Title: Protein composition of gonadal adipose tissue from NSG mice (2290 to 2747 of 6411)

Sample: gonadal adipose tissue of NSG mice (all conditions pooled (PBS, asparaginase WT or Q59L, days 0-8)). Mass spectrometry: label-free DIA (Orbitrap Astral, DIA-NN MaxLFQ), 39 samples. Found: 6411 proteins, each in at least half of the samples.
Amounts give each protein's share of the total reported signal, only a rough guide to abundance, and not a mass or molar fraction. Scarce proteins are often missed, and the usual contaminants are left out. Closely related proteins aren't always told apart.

2290. Cpn1 — 47 ppm
2291. Rdh14 — 47 ppm
2292. Lgals9 — 47 ppm
2293. Ltbp4 — 47 ppm
2294. Mogat1 — 47 ppm
2295. Sumf2 — 47 ppm
2296. Pcmtd1 — 47 ppm
2297. Plekho2 — 47 ppm
2298. Trip6 — 47 ppm
2299. Apoc3 — 47 ppm, found in 35 of 39
2300. C1s1 — 47 ppm
2301. Pld4 — 47 ppm
2302. Arxes1/Arxes2 — 47 ppm
2303. Qsox1 — 47 ppm
2304. Adgre5 — 47 ppm
2305. Trim3 — 46 ppm
2306. Tjp2 — 46 ppm
2307. Serpina3c — 46 ppm
2308. Ndrg1 — 46 ppm
2309. Nop58 — 46 ppm
2310. Ptges3 — 46 ppm
2311. Mtco1 — 46 ppm
2312. Dnajc24 — 46 ppm
2313. Rcc1 — 46 ppm
2314. Nudt21 — 46 ppm
2315. Gfm1 — 46 ppm
2316. Plcb3 — 46 ppm
2317. Usp7 — 46 ppm
2318. Acss1 — 46 ppm
2319. Enpp5 — 46 ppm
2320. Plcg1 — 46 ppm
2321. Tmem135 — 46 ppm
2322. Bag1 — 46 ppm
2323. Polr1d — 46 ppm, found in 34 of 39
2324. Hspa4l — 46 ppm
2325. Dctn4 — 46 ppm
2326. Huwe1 — 46 ppm
2327. Grk2 — 46 ppm, found in 38 of 39
2328. Rabgap1 — 46 ppm
2329. Top2b — 46 ppm
2330. Aldh16a1 — 46 ppm
2331. Prune1 — 46 ppm
2332. Pde3b — 46 ppm
2333. Pts — 46 ppm
2334. Gltp — 46 ppm, found in 36 of 39
2335. Niban2 — 46 ppm
2336. Wasl — 45 ppm
2337. Nt5c2 — 45 ppm
2338. Rbpms2 — 45 ppm
2339. Tmem65 — 45 ppm
2340. Rer1 — 45 ppm, found in 38 of 39
2341. Sardh — 45 ppm
2342. Myg1 — 45 ppm
2343. Synpo2 — 45 ppm
2344. Tmx3 — 45 ppm
2345. Mrps24 — 45 ppm
2346. Purb — 45 ppm
2347. Rabep2 — 45 ppm
2348. Gcn1 — 45 ppm
2349. Slc25a12 — 45 ppm
2350. Aif1 — 45 ppm, found in 37 of 39
2351. Yipf4 — 45 ppm
2352. B3galt2 — 45 ppm
2353. Arpin — 45 ppm
2354. Trnt1 — 45 ppm
2355. Pik3c3 — 45 ppm
2356. Naip1 — 45 ppm
2357. Cd109 — 45 ppm
2358. Myh10 — 45 ppm
2359. Plvap — 45 ppm
2360. Synpo — 45 ppm, found in 37 of 39
2361. Inpp5k — 45 ppm
2362. Pabpc4 — 44 ppm
2363. Clec10a — 44 ppm, found in 38 of 39
2364. Psme4 — 44 ppm
2365. Fdxr — 44 ppm
2366. Bzw2 — 44 ppm
2367. Uchl1 — 44 ppm
2368. Nsun2 — 44 ppm
2369. Gaa — 44 ppm
2370. Ppme1 — 44 ppm
2371. Fam98b — 44 ppm
2372. Acin1 — 44 ppm
2373. Ctnnb1 — 44 ppm
2374. Man2b1 — 44 ppm
2375. Taco1 — 44 ppm
2376. Mocs1 — 44 ppm
2377. Tmem245 — 44 ppm
2378. Mrps22 — 44 ppm
2379. Gtpbp1 — 44 ppm
2380. Sf3b6 — 44 ppm
2381. Nek9 — 44 ppm
2382. Npr3 — 44 ppm
2383. Kif14 — 44 ppm, found in 24 of 39
2384. Spcs2 — 44 ppm
2385. Mettl26 — 44 ppm
2386. Slc25a24 — 44 ppm
2387. Dynll2 — 44 ppm
2388. Arhgef7 — 44 ppm
2389. Eif2b3 — 44 ppm
2390. Rbm12 — 44 ppm
2391. Dohh — 44 ppm
2392. Mrpl39 — 44 ppm
2393. Hddc2 — 44 ppm
2394. Gpam — 44 ppm
2395. Pdxdc1 — 44 ppm
2396. Suox — 44 ppm
2397. Stam — 44 ppm
2398. Rab3il1 — 44 ppm, found in 38 of 39
2399. Lsp1 — 44 ppm
2400. Clmn — 44 ppm
2401. Stard10 — 44 ppm
2402. Tecpr1 — 44 ppm
2403. Dtd2 — 44 ppm
2404. Tbrg4 — 44 ppm
2405. Cpsf7 — 44 ppm
2406. Mrpl40 — 44 ppm
2407. Cdc42ep4 — 43 ppm
2408. Tha1 — 43 ppm
2409. Hmga1 — 43 ppm
2410. Atp13a1 — 43 ppm
2411. Igfals — 43 ppm
2412. Fuca1 — 43 ppm
2413. Slc66a3 — 43 ppm
2414. Rigi — 43 ppm
2415. Uba3 — 43 ppm
2416. Cr1l — 43 ppm
2417. Rpa2 — 43 ppm
2418. Golim4 — 43 ppm
2419. Vwf — 43 ppm
2420. Btd — 43 ppm
2421. Dkc1 — 43 ppm
2422. Metap2 — 43 ppm
2423. Ppp6r1 — 43 ppm
2424. Cstf2 — 43 ppm
2425. Kyat1 — 43 ppm
2426. Glmp — 43 ppm
2427. Pycr3 — 43 ppm
2428. Cdk5rap3 — 43 ppm
2429. Limch1 — 43 ppm
2430. Ybx3 — 43 ppm
2431. Atp6v1c1 — 43 ppm
2432. Ppih — 43 ppm
2433. Ccdc6 — 43 ppm
2434. Man1a1 — 43 ppm
2435. Kng2 — 43 ppm
2436. Igf2r — 43 ppm
2437. Rabepk — 43 ppm, found in 33 of 39
2438. Ckmt1 — 43 ppm, found in 37 of 39
2439. Fmo5 — 43 ppm
2440. Hdgfl2 — 43 ppm
2441. Cpsf3 — 43 ppm
2442. Trip10 — 43 ppm
2443. Pnpt1 — 43 ppm
2444. Sdhc — 42 ppm
2445. Ppp2r5d — 42 ppm
2446. Copg2 — 42 ppm
2447. Smarcd2 — 42 ppm
2448. Pnkp — 42 ppm
2449. Washc2 — 42 ppm
2450. Oxa1l — 42 ppm, found in 30 of 39
2451. Nt5c3a — 42 ppm
2452. Ces2g — 42 ppm
2453. Rufy1 — 42 ppm
2454. Hnrnph3 — 42 ppm
2455. Sephs2 — 42 ppm
2456. Slk — 42 ppm
2457. Nhlrc3 — 42 ppm, found in 37 of 39
2458. Ciapin1 — 42 ppm
2459. Nup88 — 42 ppm
2460. Dennd10 — 42 ppm
2461. Rbm17 — 42 ppm
2462. Mpc2 — 42 ppm
2463. Alg2 — 42 ppm
2464. Wdr45b — 42 ppm
2465. Mrps28 — 42 ppm
2466. Rab3gap2 — 42 ppm
2467. Mprip — 42 ppm
2468. Eps8 — 42 ppm
2469. Synj2bp — 42 ppm
2470. Lxn — 42 ppm
2471. Agrn — 42 ppm
2472. Mark2 — 42 ppm
2473. Sart3 — 42 ppm
2474. Phpt1 — 42 ppm
2475. Lyn — 42 ppm
2476. Ddx46 — 42 ppm
2477. Stat5a — 42 ppm, found in 34 of 39
2478. Prnp — 42 ppm
2479. Myo6 — 42 ppm
2480. Mlkl — 42 ppm
2481. Casp8 — 42 ppm
2482. Ptrh2 — 42 ppm
2483. Dnttip1 — 42 ppm, found in 25 of 39
2484. Mms19 — 41 ppm
2485. Acot4 — 41 ppm
2486. Dip2c — 41 ppm
2487. Cfdp1 — 41 ppm
2488. Eln — 41 ppm
2489. Abcf3 — 41 ppm
2490. Tmcc3 — 41 ppm, found in 38 of 39
2491. Map2k1 — 41 ppm
2492. Sec24c — 41 ppm
2493. Stk24 — 41 ppm
2494. Bsdc1 — 41 ppm
2495. Drg1 — 41 ppm
2496. Ythdf3 — 41 ppm
2497. Niban1 — 41 ppm
2498. Rpl34 — 41 ppm, found in 37 of 39
2499. Arap1 — 41 ppm
2500. Rab11fip5 — 41 ppm
2501. Galc — 41 ppm
2502. Slmap — 41 ppm
2503. Mmaa — 41 ppm
2504. Bcs1l — 41 ppm
2505. Wdfy1 — 41 ppm
2506. Nolc1 — 41 ppm
2507. Babam1 — 41 ppm
2508. Vps45 — 41 ppm
2509. Wdr36 — 41 ppm
2510. Crocc — 41 ppm
2511. Dnm1 — 41 ppm
2512. Amy1 — 41 ppm
2513. Wdr13 — 41 ppm
2514. Faf1 — 41 ppm
2515. Pbxip1 — 41 ppm
2516. Frmd8 — 41 ppm
2517. Flii — 41 ppm
2518. Prkra — 41 ppm
2519. Lrp2 — 41 ppm, found in 30 of 39
2520. Ankfy1 — 41 ppm
2521. F10 — 41 ppm
2522. Mvk — 41 ppm
2523. Nckap1 — 41 ppm
2524. Zfyve19 — 41 ppm
2525. Rps27l — 41 ppm
2526. Ccs — 41 ppm
2527. Sec16a — 41 ppm
2528. Stk25 — 41 ppm
2529. Mme — 41 ppm
2530. Slc25a35 — 41 ppm
2531. Sf3a2 — 40 ppm
2532. Slc25a42 — 40 ppm
2533. Gmppa — 40 ppm
2534. Wbp2 — 40 ppm
2535. Dpy19l1 — 40 ppm, found in 34 of 39
2536. Adcy5 — 40 ppm
2537. Rnf213 — 40 ppm
2538. Hmgn5 — 40 ppm
2539. Noc4l — 40 ppm, found in 31 of 39
2540. Ccar2 — 40 ppm
2541. Eppk1 — 40 ppm
2542. Shank3 — 40 ppm
2543. Mrps5 — 40 ppm
2544. Trappc5 — 40 ppm
2545. Ddx21 — 40 ppm
2546. Nqo2 — 40 ppm
2547. Tcerg1 — 40 ppm
2548. Tbcd — 40 ppm
2549. P3h1 — 40 ppm
2550. Trappc8 — 40 ppm
2551. Arfgap1 — 40 ppm
2552. Cers2 — 40 ppm
2553. Siglec1 — 40 ppm
2554. Asrgl1 — 40 ppm
2555. Ubac1 — 40 ppm
2556. Gbp7 — 40 ppm
2557. Srp54 — 40 ppm
2558. Ppt2 — 40 ppm
2559. Ptprg — 40 ppm
2560. Mcu — 40 ppm
2561. Ssrp1 — 40 ppm
2562. Stab1 — 40 ppm
2563. Rbm39 — 40 ppm
2564. Ptpn1 — 40 ppm
2565. Impdh1 — 40 ppm
2566. Uros — 40 ppm
2567. Gfpt1 — 39 ppm
2568. Usp4 — 39 ppm
2569. Srrm2 — 39 ppm
2570. Mtch1 — 39 ppm
2571. Sin3a — 39 ppm
2572. Stard5 — 39 ppm
2573. Trip11 — 39 ppm
2574. Ikbkg — 39 ppm
2575. C2 — 39 ppm
2576. Ggct — 39 ppm
2577. Irgm1 — 39 ppm
2578. Klc1 — 39 ppm
2579. Pgm2l1 — 39 ppm, found in 37 of 39
2580. Cd38 — 39 ppm
2581. Dhfr — 39 ppm, found in 38 of 39
2582. Pex14 — 39 ppm
2583. Dtx3l — 39 ppm
2584. Anxa8 — 39 ppm
2585. Ehd3 — 39 ppm
2586. Mmrn2 — 39 ppm
2587. Mtus1 — 39 ppm
2588. Serpinb6b — 39 ppm
2589. Lsm12 — 39 ppm
2590. Cntn6 — 39 ppm, found in 23 of 39
2591. Dst — 39 ppm
2592. Cpne2 — 39 ppm
2593. Nop56 — 39 ppm
2594. Elac2 — 39 ppm
2595. Hscb — 39 ppm
2596. Trappc12 — 39 ppm
2597. Fmod — 39 ppm
2598. Bloc1s4 — 39 ppm
2599. Ankrd17 — 39 ppm
2600. Ifitm3 — 39 ppm
2601. Nqo1 — 39 ppm
2602. Magohb — 39 ppm
2603. Mrps27 — 39 ppm
2604. Ptk2 — 39 ppm
2605. Atp6ap1 — 39 ppm
2606. Txnip — 39 ppm
2607. Prpsap2 — 39 ppm
2608. Ifi35 — 39 ppm
2609. Rbms2 — 39 ppm
2610. Supt5h — 39 ppm
2611. Rpl31 — 39 ppm
2612. Hivep2 — 38 ppm, found in 26 of 39
2613. Csnk1a1 — 38 ppm
2614. Sacs — 38 ppm, found in 28 of 39
2615. Mgl2 — 38 ppm, found in 34 of 39
2616. Tbc1d13 — 38 ppm
2617. Nacad — 38 ppm, found in 36 of 39
2618. Cyba — 38 ppm, found in 38 of 39
2619. Hcls1 — 38 ppm
2620. Casp1 — 38 ppm
2621. Cd5l — 38 ppm, found in 33 of 39
2622. Bet1l — 38 ppm
2623. Tbl1x — 38 ppm
2624. Gne — 38 ppm
2625. Usp10 — 38 ppm
2626. Fcho2 — 38 ppm
2627. Cyp4f17 — 38 ppm
2628. Plscr3 — 38 ppm
2629. Necap1 — 38 ppm
2630. Coq8b — 38 ppm
2631. Csrp2 — 38 ppm
2632. Ccdc91 — 38 ppm
2633. Vta1 — 38 ppm
2634. Rbfox1 — 38 ppm, found in 38 of 39
2635. Mrpl24 — 38 ppm
2636. Cyth1 — 38 ppm
2637. Ddx42 — 38 ppm
2638. Adissp — 38 ppm
2639. Fxr2 — 38 ppm, found in 37 of 39
2640. Stat3 — 38 ppm
2641. Fbxl2 — 38 ppm, found in 23 of 39
2642. Mrps23 — 38 ppm
2643. Xrn2 — 38 ppm
2644. L2hgdh — 38 ppm
2645. Nae1 — 38 ppm
2646. Klhdc7a — 38 ppm
2647. Kdm1a — 38 ppm
2648. Klkb1 — 38 ppm
2649. Vps28 — 38 ppm
2650. Heatr6 — 38 ppm, found in 34 of 39
2651. Rab10 — 38 ppm
2652. Atl2 — 38 ppm
2653. Hlcs — 38 ppm
2654. Tpd52 — 38 ppm
2655. Dnajc11 — 38 ppm
2656. Wdr48 — 38 ppm
2657. Ogfr — 38 ppm
2658. Vbp1 — 38 ppm
2659. Cd44 — 38 ppm
2660. Itfg1 — 38 ppm
2661. Negr1 — 38 ppm
2662. Acbd4 — 38 ppm
2663. Pxn — 38 ppm
2664. Antkmt — 38 ppm
2665. Fat1 — 38 ppm
2666. Rbbp4 — 38 ppm
2667. Cacna2d1 — 38 ppm
2668. Rela — 38 ppm
2669. Pter — 38 ppm
2670. Lactb — 38 ppm
2671. Mrpl50 — 38 ppm, found in 38 of 39
2672. Lrrfip1 — 38 ppm
2673. Necab1 — 38 ppm, found in 32 of 39
2674. Aldh1a2 — 37 ppm
2675. Mrrf — 37 ppm
2676. Commd5 — 37 ppm
2677. Strn — 37 ppm, found in 38 of 39
2678. Krt18 — 37 ppm
2679. Ndufaf6 — 37 ppm, found in 31 of 39
2680. Supv3l1 — 37 ppm
2681. Igsf8 — 37 ppm
2682. Selenom — 37 ppm
2683. Snx7 — 37 ppm
2684. Smu1 — 37 ppm
2685. Cfhr4 — 37 ppm, found in 37 of 39
2686. Hnrnpul1 — 37 ppm
2687. Nrbp2 — 37 ppm
2688. Abhd10 — 37 ppm
2689. Xpo7 — 37 ppm
2690. S100a16 — 37 ppm
2691. Nup54 — 37 ppm
2692. Hbb-bh1 — 37 ppm, found in 38 of 39
2693. Nup155 — 37 ppm
2694. Kmt2e — 37 ppm
2695. Bscl2 — 37 ppm, found in 34 of 39
2696. Seh1l — 37 ppm
2697. Pip4k2c — 37 ppm
2698. Susd2 — 37 ppm
2699. Mbl2 — 37 ppm
2700. Mta2 — 37 ppm
2701. Coq5 — 37 ppm
2702. Chd4 — 37 ppm
2703. Slc27a4 — 37 ppm
2704. Marcksl1 — 37 ppm, found in 38 of 39
2705. Ctsl — 37 ppm
2706. Pecr — 37 ppm
2707. Glrx5 — 37 ppm
2708. Gp1ba — 37 ppm, found in 38 of 39
2709. Snta1 — 37 ppm
2710. Tubb4a — 37 ppm
2711. Lcat — 37 ppm
2712. Letmd1 — 37 ppm
2713. Tap1 — 37 ppm
2714. As3mt — 37 ppm
2715. Synm — 37 ppm
2716. Pglyrp2 — 37 ppm, found in 38 of 39
2717. Srsf5 — 37 ppm
2718. Mybbp1a — 37 ppm
2719. Itgam — 37 ppm
2720. Icam2 — 37 ppm
2721. Pdlim4 — 37 ppm
2722. Slc12a2 — 37 ppm
2723. Irgq — 37 ppm
2724. Dmd — 37 ppm
2725. Pex5 — 37 ppm
2726. Nploc4 — 37 ppm
2727. Stx6 — 37 ppm
2728. Nr3c1 — 37 ppm
2729. Ripk1 — 37 ppm
2730. Eif4g3 — 36 ppm
2731. Skic8 — 36 ppm
2732. Papln — 36 ppm
2733. Snx27 — 36 ppm
2734. F3 — 36 ppm, found in 38 of 39
2735. Mkrn2 — 36 ppm
2736. Engase — 36 ppm
2737. Dnah7c — 36 ppm, found in 34 of 39
2738. Iqgap2 — 36 ppm
2739. Lsm4 — 36 ppm
2740. Dnajc1 — 36 ppm
2741. Fundc2 — 36 ppm
2742. Nme3 — 36 ppm, found in 38 of 39
2743. Eif2b5 — 36 ppm
2744. Inpp1 — 36 ppm
2745. Ehbp1l1 — 36 ppm
2746. Fnbp1 — 36 ppm
2747. Get4 — 36 ppm